Aedes aegypti 23687553, Ketoreductase domain-containing protein [J9HY30]

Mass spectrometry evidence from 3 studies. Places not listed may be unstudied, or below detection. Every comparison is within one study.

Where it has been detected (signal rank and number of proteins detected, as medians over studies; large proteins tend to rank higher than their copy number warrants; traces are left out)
- midgut; no. 470 of 2900 (1 study)
- embryo (Aedes aegypti with Wolbachia pipientis); no. 300 of 1000 (1 study)
- larva; no. 280 of 860 (1 study)
- testis (Aedes aegypti with Wolbachia pipientis); no. 510 of 2400 (1 study)
- adult female; no. 260 of 450 (1 study)